**col-92 (Nematode cuticle collagen N-terminal domain-containing protein) in Caenorhabditis elegans**

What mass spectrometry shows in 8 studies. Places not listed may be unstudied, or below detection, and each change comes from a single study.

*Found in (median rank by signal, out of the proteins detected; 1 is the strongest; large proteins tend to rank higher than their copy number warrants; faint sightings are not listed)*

• adult worm [no. 230 of 2100 (1 study)]
• L4 larva [no. 650 of 1700 (1 study)]
• young adult [no. 570 of 1000 (1 study)]
• whole organism [no. 2100 of 4500 (3 studies, 1800 to 2600)]
• whole animal [no. 2700 of 4300 (1 study)]

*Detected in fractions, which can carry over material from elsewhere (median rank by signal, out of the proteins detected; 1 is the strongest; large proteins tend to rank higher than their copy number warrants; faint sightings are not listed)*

• whole animal, polysomes [no. 290 of 2900 (1 study)]

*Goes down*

• adult day 10 vs adult day 1, in single whole adult Caenorhabditis elegans worms: quantified only in Day 1 (n=10)
• adult day 5 vs adult day 1, in single whole adult Caenorhabditis elegans worms: quantified only in Day 1 (n=11)
• day 6 vs day 0, wild type, in insoluble protein aggregates from Caenorhabditis elegans: quantified only in wt D0 (n=3)

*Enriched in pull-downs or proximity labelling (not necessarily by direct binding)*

• GCN-1 pull-down vs N2 control, in GFP-Trap pull-downs from Caenorhabditis elegans: quantified only in GCN-1 IP (n=3)